== Trehalose exposure and polar metabolites in extensively drug-resistant Mycobacterium tuberculosis filter cultures ==

An extensively drug-resistant Mycobacterium tuberculosis strain was grown on agar-supported filters to mid-log phase, then either given 20 mM trehalose or left untreated, and its polar metabolites were measured by LC-MS. Trehalose is a disaccharide that mycobacteria use both for cell-wall glycolipids and as a carbon source. The study links a shift of trehalose into central carbon metabolism to drug tolerance and to the development of resistance.

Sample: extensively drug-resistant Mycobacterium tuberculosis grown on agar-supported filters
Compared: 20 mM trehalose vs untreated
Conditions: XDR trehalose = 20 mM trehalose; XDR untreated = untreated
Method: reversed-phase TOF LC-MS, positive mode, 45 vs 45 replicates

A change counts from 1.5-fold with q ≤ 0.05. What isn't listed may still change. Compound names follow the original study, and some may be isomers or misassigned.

Of 29 compounds tested, 1 was higher and none lower in “XDR trehalose” than in “XDR untreated”.

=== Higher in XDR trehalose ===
Tryptophan: 1.7-fold, q=1e-07.

Tryptophan rose with trehalose in this strain. No comparable tryptophan increase occurs in the drug-sensitive or other resistant strains given the same treatment, so the response looks specific to this strain. The 12 measurements per group fall into sets of three near-identical values, so they appear to be repeated measurements of about four cultures rather than 12 independent replicates.